**NYV1 (Vacuolar v-SNARE NYV1), Saccharomyces cerevisiae**

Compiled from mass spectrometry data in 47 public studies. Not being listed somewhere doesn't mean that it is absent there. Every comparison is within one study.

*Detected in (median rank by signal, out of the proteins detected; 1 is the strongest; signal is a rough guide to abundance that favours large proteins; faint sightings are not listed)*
cultured cells | #1700 of 3500 (41 studies, middle half 1400 to 2100)

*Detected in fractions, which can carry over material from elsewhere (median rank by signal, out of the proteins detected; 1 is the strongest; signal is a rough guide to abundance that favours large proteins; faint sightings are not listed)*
cultured cells, vacuolar membrane | #160 of 2600 (1 study)
cultured cells, 6,000 g pellet | #740 of 4000 (1 study)
cultured cells, ER membranes, Elo3 immunoisolation | #570 of 2100 (1 study)
cultured cells, ER membranes, Rtn1 immunoisolation | #620 of 2300 (1 study)
cultured cells, carbonate-washed membranes | #850 of 2900 (1 study)

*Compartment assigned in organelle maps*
vacuole | yeast cells

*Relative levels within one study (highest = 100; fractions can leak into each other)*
fractions of cultured cells: carbonate-washed membranes 100, ER membranes, Rtn1 immunoisolation 65, crude membranes 40, whole 15
fractions of cultured cells: 6,000 g pellet 100, 3,000 g pellet 59, 1,000 g pellet 42, 12,000 g pellet 39, down to 24,000 g pellet 11

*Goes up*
Saccharomyces cerevisiae BY4741 cells; 2 h glycerol at 37°C vs glucose, wild type: 2-fold (n=4)

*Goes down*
Saccharomyces cerevisiae cells; 2 h recovery vs YPE growth, wild type: 1.5-fold (n=3)
Saccharomyces cerevisiae cells grown on synthetic minimal glucose medium for 24 h; PMR1 deletion vs wild type: 1.3-fold (n=3)
clarified lysate of Saccharomyces cerevisiae BY4742 cells from log-phase culture; desiccated and rehydrated soluble fraction vs total lysate: 3.4-fold (n=3)

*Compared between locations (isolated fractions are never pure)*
Saccharomyces cerevisiae cells expressing Elo3 bait grown in SCD complete medium; Elo3-isolated ER membranes vs whole cell lysate: 12-fold higher (n=3)
Saccharomyces cerevisiae cells expressing Rtn1 bait grown in SCD complete medium; Rtn1-isolated ER membranes vs whole cell lysate: 9.4-fold higher (n=3)